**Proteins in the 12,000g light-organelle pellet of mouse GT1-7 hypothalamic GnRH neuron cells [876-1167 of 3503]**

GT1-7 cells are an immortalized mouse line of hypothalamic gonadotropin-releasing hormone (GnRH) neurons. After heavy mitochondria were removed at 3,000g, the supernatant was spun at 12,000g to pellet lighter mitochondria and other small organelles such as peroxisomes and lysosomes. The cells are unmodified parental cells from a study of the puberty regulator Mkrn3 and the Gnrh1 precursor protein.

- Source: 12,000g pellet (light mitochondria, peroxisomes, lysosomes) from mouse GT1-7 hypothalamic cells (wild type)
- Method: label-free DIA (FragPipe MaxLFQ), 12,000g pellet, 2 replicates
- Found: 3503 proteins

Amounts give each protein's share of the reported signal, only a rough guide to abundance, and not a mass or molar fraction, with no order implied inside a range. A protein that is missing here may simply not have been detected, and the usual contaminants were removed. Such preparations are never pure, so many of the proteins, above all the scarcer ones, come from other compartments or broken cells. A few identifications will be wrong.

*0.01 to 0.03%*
- Aars1	annotated in: cytoplasm and nucleus
- Abcc1	annotated in: cell membrane and basolateral cell membrane
- Abcf1	annotated in: cytoplasm and nucleus
- Abhd10	annotated in: mitochondrion
- Abhd12	annotated in: endoplasmic reticulum and mitochondrion
- Acad9	annotated in: mitochondrion
- Acadm	annotated in: mitochondrion
- Acat1	annotated in: mitochondrion
- Acbd3	annotated in: Golgi and mitochondrion
- Acp2	annotated in: lysosome
- Adpgk	annotated in: secreted
- Afdn	annotated in: cell junction and adherens junction
- Agps	annotated in: peroxisome
- Aimp1	annotated in: nucleus and cytoplasm
- Akr1b1	annotated in: cytoplasm
- Anxa3
- Anxa5
- Ap2s1	annotated in: cell membrane and membrane
- Ap3b1	annotated in: cytoplasmic vesicle and clathrin-coated vesicle membrane
- Appl1	annotated in: early endosome membrane and nucleus
- Arcn1	annotated in: cytoplasm and Golgi
- Arf3	annotated in: Golgi and cytoplasm
- Arf5	annotated in: Golgi and cytoplasm
- Arfip1	annotated in: Golgi
- Atp13a1	annotated in: endoplasmic reticulum
- Atp6v1f	annotated in: cytoplasmic vesicle and secretory vesicle
- Atraid	annotated in: nucleus and cell membrane
- Aup1	annotated in: endoplasmic reticulum and lipid droplet
- Bag6	annotated in: cytoplasm and cytosol
- Bak1	annotated in: mitochondrion
- Bcap29	annotated in: endoplasmic reticulum
- Bcl2l13	annotated in: mitochondrion
- Bub3	annotated in: nucleus and chromosome
- Cacybp	annotated in: nucleus and cytoplasm
- Calu	annotated in: endoplasmic reticulum and Golgi
- Camk2a	annotated in: cytoplasm and synapse
- Camk2g	annotated in: sarcoplasmic reticulum membrane
- Cand1	annotated in: cytoplasm and nucleus
- Cd44	annotated in: cell membrane and cell projection
- Cdc37	annotated in: cytoplasm
- Cdk1	annotated in: nucleus and cytoplasm
- Cdk4	annotated in: cytoplasm and nucleus
- Celf1	annotated in: nucleus and cytoplasm
- Cisd2	annotated in: endoplasmic reticulum and mitochondrion
- Clpp	annotated in: mitochondrion
- Clptm1	annotated in: membrane
- Cntfr	annotated in: cell membrane
- Coa3	annotated in: mitochondrion
- Comt	annotated in: cytoplasm and cell membrane
- Copb1	annotated in: cytoplasm and Golgi
- Copb2	annotated in: cytoplasm and cytosol
- Copg1	annotated in: cytoplasm and cytosol
- Coro1b	annotated in: cytoplasm and cytoskeleton
- Cox17	annotated in: mitochondrion and cytoplasm
- Cpne3	annotated in: nucleus and cytoplasm
- Cpt1a	annotated in: mitochondrion
- Crip1
- Crtap	annotated in: secreted and extracellular space
- Cse1l	annotated in: cytoplasm and nucleus
- Csnk2a2	annotated in: nucleus and cytoplasm
- Cul1
- Cyfip1	annotated in: cytoplasm and perinuclear region
- Dap3	annotated in: mitochondrion
- Dctn2	annotated in: cytoplasm and cytoskeleton
- Ddx17	annotated in: nucleus and nucleolus
- Ddx39b	annotated in: nucleus and cytoplasm
- Dhrs1	annotated in: endoplasmic reticulum
- Dhrs4	annotated in: peroxisome
- Dnaja1	annotated in: membrane and cytoplasm
- Dnajc10	annotated in: endoplasmic reticulum
- Dnajc3	annotated in: endoplasmic reticulum
- Dnm2	annotated in: cytoplasm and cytoskeleton
- Dpysl3	annotated in: cytoplasm and cell projection
- Dstn
- Dync1i2	annotated in: cytoplasm and cytoskeleton
- Dynlrb1	annotated in: cytoplasm and cytoskeleton
- Ecsit	annotated in: cytoplasm and nucleus
- Edc4	annotated in: cytoplasm and p-body
- Eea1	annotated in: cytoplasm and early endosome membrane
- Ehd4	annotated in: early endosome membrane and recycling endosome membrane
- Eif3e	annotated in: cytoplasm and nucleus
- Eif3g	annotated in: cytoplasm and nucleus
- Eif3k	annotated in: nucleus and cytoplasm
- Eif3l	annotated in: cytoplasm
- Eif4a2
- Elavl1	annotated in: cytoplasm and nucleus
- Elob	annotated in: nucleus
- Eloc	annotated in: nucleus
- Endod1	annotated in: secreted
- Enpp5	annotated in: secreted and membrane
- Epb41l1	annotated in: cytoplasm and cytoskeleton
- Eprs1	annotated in: cytoplasm and cytosol
- Esyt2	annotated in: cell membrane and endoplasmic reticulum
- Etfb	annotated in: mitochondrion
- Ezr	annotated in: apical cell membrane and cell projection
- Fads2	annotated in: endoplasmic reticulum
- Faf2	annotated in: cytoplasm and lipid droplet
- Fam114a1	annotated in: cytoplasm
- Fam234a	annotated in: membrane
- Fam3c	annotated in: secreted and cytoplasmic vesicle
- Fcgrt	annotated in: cell membrane and endosome membrane
- Fkbp11	annotated in: membrane
- Fkbp2	annotated in: endoplasmic reticulum
- Fkbp3	annotated in: nucleus
- Fkbp4	annotated in: cytoplasm and cytosol
- Fmr1	annotated in: cytoplasm and cytoplasmic ribonucleoprotein granule
- Ftl1	annotated in: cytoplasm and cytoplasmic vesicle
- Fundc2	annotated in: mitochondrion and nucleus
- Fxr2	annotated in: cytoplasm and cytoplasmic ribonucleoprotein granule
- Fzd2	annotated in: membrane and cell membrane
- Gaa	annotated in: lysosome
- Gabarap	annotated in: cytoplasmic vesicle and autophagosome membrane
- Gabarapl2	annotated in: cytoplasmic vesicle and autophagosome
- Gadd45gip1	annotated in: mitochondrion and nucleus
- Gart
- Gdi2	annotated in: cytoplasm and membrane
- Gfm1	annotated in: mitochondrion
- Glrx3	annotated in: cytoplasm and cytosol
- Gna13	annotated in: membrane and melanosome
- Gnao1	annotated in: cell membrane and membrane
- Gnaq	annotated in: cell membrane and Golgi
- Golga3	annotated in: cytoplasm and Golgi
- Golt1b	annotated in: Golgi
- Gosr1	annotated in: Golgi
- Gps1	annotated in: cytoplasm and nucleus
- Gpt2
- H1-3	annotated in: nucleus and chromosome
- Hacd2	annotated in: endoplasmic reticulum
- Higd1a	annotated in: mitochondrion
- Hnrnpl	annotated in: nucleus and nucleoplasm
- Hs2st1	annotated in: Golgi
- Irgm1	annotated in: Golgi and cell membrane
- Kars1	annotated in: cytoplasm and cytosol
- Kdsr	annotated in: endoplasmic reticulum
- Kgd4	annotated in: mitochondrion
- Kif5b	annotated in: cytoplasm and cytoskeleton
- Litaf	annotated in: cytoplasm and nucleus
- Lmf1	annotated in: endoplasmic reticulum
- Lmnb1	annotated in: nucleus
- Lpp	annotated in: nucleus and cytoplasm
- Ly75	annotated in: membrane
- M6pr	annotated in: lysosome
- Map2k1	annotated in: cytoplasm and cytoskeleton
- Mavs	annotated in: mitochondrion and peroxisome
- Mbnl1	annotated in: nucleus and cytoplasm
- Mcoln1	annotated in: late endosome membrane and lysosome
- Mia3	annotated in: endoplasmic reticulum
- Micu1	annotated in: mitochondrion
- Mmut	annotated in: mitochondrion and cytoplasm
- Mogs	annotated in: endoplasmic reticulum
- Mov10	annotated in: cytoplasm and p-body
- Mrpl12	annotated in: mitochondrion
- Mrpl24	annotated in: mitochondrion
- Mrpl40	annotated in: mitochondrion
- Mrps22	annotated in: mitochondrion
- Mtch1	annotated in: mitochondrion
- Mthfd1	annotated in: cytoplasm
- Mthfd2	annotated in: mitochondrion
- Mtx1	annotated in: mitochondrion
- Myh10	annotated in: cell projection and lamellipodium
- Ndufa11	annotated in: mitochondrion
- Ndufa12	annotated in: mitochondrion
- Ndufb2	annotated in: mitochondrion
- Ndufs7	annotated in: mitochondrion
- Ndufv2	annotated in: mitochondrion
- Nectin2	annotated in: cell membrane
- Nedd4	annotated in: cytoplasm and nucleus
- Nherf2	annotated in: endomembrane system and nucleus
- Nipsnap1	annotated in: mitochondrion
- Nipsnap2	annotated in: mitochondrion and cytoplasm
- Nudc	annotated in: cytoplasm and cytoskeleton
- Oat	annotated in: mitochondrion
- P3h1	annotated in: endoplasmic reticulum and secreted
- Pak2	annotated in: cytoplasm and nucleus
- Pakap	annotated in: apical cell membrane
- Pam16	annotated in: mitochondrion
- Parp1	annotated in: chromosome and nucleus
- Pc	annotated in: mitochondrion
- Pcyox1	annotated in: lysosome
- Pdap1
- Pdlim5	annotated in: postsynaptic density and presynapse
- Pex11b	annotated in: peroxisome
- Pex3	annotated in: peroxisome
- Pfkm	annotated in: cytoplasm and cell projection
- Picalm	annotated in: cell membrane and membrane
- Pigk	annotated in: endoplasmic reticulum
- Pigt	annotated in: endoplasmic reticulum
- Pip4p1	annotated in: late endosome membrane and lysosome
- Pld3	annotated in: endoplasmic reticulum and lysosome
- Pnkd	annotated in: cell membrane and mitochondrion
- Ppid	annotated in: cytoplasm and nucleus
- Prdx5	annotated in: mitochondrion and cytoplasm
- Prrc2a	annotated in: cytoplasm and nucleus
- Prxl2a	annotated in: cytoplasm and secreted
- Psip1	annotated in: nucleus
- Psma2	annotated in: cytoplasm and nucleus
- Psma4	annotated in: cytoplasm and nucleus
- Psmb3	annotated in: cytoplasm and nucleus
- Psmb4	annotated in: cytoplasm and nucleus
- Psmb8	annotated in: cytoplasm and nucleus
- Psmc1	annotated in: cytoplasm and nucleus
- Psmd1
- Psmd13
- Psmd14
- Psmd3
- Psmd4
- Psmd7
- Ptges2	annotated in: Golgi and nucleus
- Pura	annotated in: nucleus
- Pycr1	annotated in: mitochondrion
- Qars1	annotated in: cytoplasm and cytosol
- Qsox2	annotated in: membrane
- Rab33b	annotated in: Golgi and preautophagosomal structure membrane
- Rab35	annotated in: cell membrane and membrane
- Rab5b	annotated in: cell membrane and early endosome membrane
- Rad23b	annotated in: nucleus and cytoplasm
- Ranbp1
- Rdx	annotated in: cell membrane and cytoplasm
- Reep5	annotated in: endoplasmic reticulum and sarcoplasmic reticulum membrane
- Rfc2	annotated in: nucleus
- Rheb	annotated in: endomembrane system and lysosome
- Rhob	annotated in: late endosome membrane and cell membrane
- Rhot1	annotated in: mitochondrion
- Rnh1	annotated in: cytoplasm and nucleus
- Rpa1	annotated in: nucleus and pml body
- Ruvbl2	annotated in: nucleus and nucleoplasm
- Sccpdh
- Sec23a	annotated in: cytoplasmic vesicle and copii-coated vesicle membrane
- Septin5	annotated in: cytoplasm and cytoskeleton
- Septin8	annotated in: cytoplasm and cytoskeleton
- Septin9	annotated in: cytoplasm and cytoskeleton
- Set	annotated in: cytoplasm and cytosol
- Sgta	annotated in: cytoplasm and nucleus
- Sh3gl1	annotated in: cytoplasm and early endosome membrane
- Slc12a9	annotated in: cell membrane and lysosome
- Slc16a1	annotated in: cell membrane and basolateral cell membrane
- Slc25a10	annotated in: mitochondrion
- Slc27a3	annotated in: mitochondrion
- Slc27a4	annotated in: endoplasmic reticulum
- Slc2a1	annotated in: cell membrane and photoreceptor inner segment
- Slc44a2	annotated in: cell membrane and mitochondrion
- Slc7a1	annotated in: cell membrane
- Smpd2	annotated in: cell membrane
- Snap23	annotated in: cell membrane and synapse
- Snx18	annotated in: endomembrane system and endosome membrane
- Snx2	annotated in: early endosome membrane and cell projection
- Snx27	annotated in: early endosome membrane and cytoplasm
- Snx7	annotated in: early endosome membrane
- Spcs1	annotated in: endoplasmic reticulum
- Spcs3	annotated in: endoplasmic reticulum
- Sqor	annotated in: mitochondrion
- Srp14	annotated in: cytoplasm
- Srpra	annotated in: endoplasmic reticulum
- Srsf2	annotated in: nucleus and nucleoplasm
- Srsf6	annotated in: nucleus
- St13	annotated in: cytoplasm
- Strn	annotated in: cytoplasm and membrane
- Stt3a	annotated in: endoplasmic reticulum
- Stxbp3	annotated in: cytoplasm and cytosol
- Sucla2	annotated in: mitochondrion
- Surf1	annotated in: mitochondrion
- Tapt1	annotated in: cytoplasm and cytoskeleton
- Tardbp	annotated in: nucleus and cytoplasm
- Timm17b	annotated in: mitochondrion
- Timm8b	annotated in: mitochondrion
- Tmem106b	annotated in: late endosome membrane and lysosome
- Tmem126a	annotated in: mitochondrion
- Tmem230	annotated in: membrane and cytoplasmic vesicle
- Tmem258	annotated in: membrane and endoplasmic reticulum
- Tmem9	annotated in: lysosome and late endosome membrane
- Tmpo	annotated in: nucleus and chromosome
- Tmx4	annotated in: nucleus and endoplasmic reticulum
- Tomm6	annotated in: mitochondrion
- Tp53	annotated in: cytoplasm and nucleus
- Tpd52l2
- Tpi1	annotated in: cytoplasm
- Tspan31	annotated in: membrane
- Txn	annotated in: nucleus and cytoplasm
- Ube2n	annotated in: nucleus and cytoplasm
- Ube2v2
- Uqcc5	annotated in: mitochondrion
- Uqcr10	annotated in: mitochondrion
- Vkorc1	annotated in: endoplasmic reticulum
- Vma12	annotated in: cytoplasmic vesicle and copi-coated vesicle membrane
- Vma22	annotated in: endosome and lysosome
- Vps29	annotated in: cytoplasm and membrane
- Vta1	annotated in: cytoplasm and endosome membrane
- Wdr1	annotated in: cytoplasm and cytoskeleton
- Yme1l1	annotated in: mitochondrion
- Zdhhc20	annotated in: Golgi and cell membrane
- Zfpl1	annotated in: Golgi
- Zw10	annotated in: cytoplasm and endoplasmic reticulum